## DNER (Delta and Notch-like epidermal growth factor-related receptor) in Homo sapiens [Q8NFT8]

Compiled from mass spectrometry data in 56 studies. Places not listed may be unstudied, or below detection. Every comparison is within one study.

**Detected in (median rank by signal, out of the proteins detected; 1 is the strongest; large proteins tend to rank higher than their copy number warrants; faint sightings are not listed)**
saliva | #350 of 820 (5 studies, 280 to 390)
cerebrospinal fluid | #460 of 1000 (14 studies, middle half 300 to 530)
urine | #720 of 1700 (6 studies, 410 to 1500)
sweat | #530 of 920 (2 studies, 520 to 540)
sputum | #740 of 1500 (2 studies, 610 to 860)
bronchoalveolar lavage fluid | #1000 of 2000 (1 study)
U-87 MG cells | #3000 of 5700 (2 studies, 2000 to 4000)
iPSC-derived neurons | #3500 of 7500 (2 studies, 3000 to 4000)
iPSC-derived cortical neurons | #2900 of 4600 (1 study)
MelJuSo cells | #3700 of 6700 (1 study)
GAMG cells | #4100 of 7400 (1 study)
DKFZ-BT66 cells | #3700 of 5700 (1 study)
cholangiocytes | #4400 of 7500 (1 study)
cortical organoids | #4200 of 6100 (1 study)
articular chondrocytes | #4900 of 7200 (1 study)
NCI-H660 cells | #5700 of 9500 (1 study)
iPSC-derived dopaminergic neurons | #5600 of 8800 (1 study)
HT-1080 cells | #6100 of 8900 (1 study)

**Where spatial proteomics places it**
plasma membrane | iNeurons

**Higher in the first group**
3 µM Compound X (18 h) vs DMSO vehicle — primary human intrahepatic cholangiocytes grown in culture — 1.8-fold (n=3)
cortical organoids (IDMA medium) vs undifferentiated iPSCs — 10-week cortical organoids differentiated from human induced pluripotent stem cells vs human induced pluripotent stem cells (UCLiOO017-A-1 line) — quantified only in IDMA organoid (n=3)
cortical organoids (BrainPhys medium) vs undifferentiated iPSCs — 10-week cortical organoids differentiated from human induced pluripotent stem cells vs human induced pluripotent stem cells (UCLiOO017-A-1 line) — quantified only in BrainPhys organoid (n=3)
14 days of differentiation (PBS) vs undifferentiated — human neural stem cells differentiated in culture for 14 days vs human neural stem cells in culture — 2.5-fold (n=3)
Torin2 (24 h) vs DMSO — human HMC3 microglial cells — 1.7-fold (n=3)
elesclomol with CuCl2 vs vehicle (DMSO) — human HT-1080 fibrosarcoma cells — 1.4-fold (n=3)
RSL3 vs vehicle (DMSO) — human HT-1080 fibrosarcoma cells — 1.8-fold (n=3)
Ngn2-induced neurons (18 days) vs hiPSCs — human hiPSC-derived Ngn2-induced neurons vs human hiPSCs — 3.3-fold (n=2)
day 7 of neuronal induction vs undifferentiated iPSCs — human iPSC-derived cells carrying doxycycline-inducible NGN2, cultured feeder-free — quantified only in Day 7 neurons (n=3)
day 14 of neuronal induction vs undifferentiated iPSCs — human iPSC-derived cells carrying doxycycline-inducible NGN2, cultured feeder-free — quantified only in Day 14 neurons (n=3)
day 7 of neuronal differentiation vs undifferentiated iPSCs — human KOLF2.1J iPSCs differentiated into neurons in culture — quantified only in day 7 (n=5)
day 10 of neuronal differentiation vs undifferentiated iPSCs — human KOLF2.1J iPSCs differentiated into neurons in culture — quantified only in day 10 (n=5)
day 14 of neuronal differentiation vs undifferentiated iPSCs — human KOLF2.1J iPSCs differentiated into neurons in culture — quantified only in day 14 (n=5)
day 21 of neuronal differentiation vs undifferentiated iPSCs — human KOLF2.1J iPSCs differentiated into neurons in culture — quantified only in day 21 (n=5)
day 28 of neuronal differentiation vs undifferentiated iPSCs — human KOLF2.1J iPSCs differentiated into neurons in culture — quantified only in day 28 (n=5)
MALAT1 knockdown vs negative control — human LM3 hepatocellular carcinoma cells — quantified only in MALAT1 knockdown (n=3)
day 15 of differentiation vs day 0, wild type — human LUHMES cells differentiated towards neurons in culture — quantified only in WT day 15 (n=3)

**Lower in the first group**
1% blood spike-in vs no blood — cerebrospinal fluid from human donors — 4.8-fold (n=4)
subarachnoid hemorrhage vs control — cerebrospinal fluid from human patients — 1.5-fold (n=4)
narciclasine (24 h) vs DMSO — human HMC3 microglial cells — 2.2-fold (n=3)
ionizing radiation-induced senescence vs proliferating cells — human hTERT RPE-1 retinal pigment epithelial cells — 1.6-fold (n=4)
HSV-1 (MOI 0.1, 5 days) vs mock infection — human iPSC-derived (KOLF2.1J) neurons differentiated for 21 days — 2.4-fold (n=3)
HSV-1 (MOI 1, 5 days) vs mock infection — human iPSC-derived (KOLF2.1J) neurons differentiated for 21 days — 2.5-fold (n=3)
recipients 1 year after transplantation vs donors before transplantation — urine of people in living kidney transplantation — 2.6-fold (n=4)

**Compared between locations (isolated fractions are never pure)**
extracellular vesicles vs input CSF — Homo sapiens cerebrospinal fluid — 2.3-fold lower (n=2, technical repeats)

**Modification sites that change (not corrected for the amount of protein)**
S696 phosphorylation (Q8NFT8): DYRK1B-SFB overexpression (doxycycline, 36 h) vs DYRK1B control line — human RPE1 epithelial cells — 11-fold higher (n=2)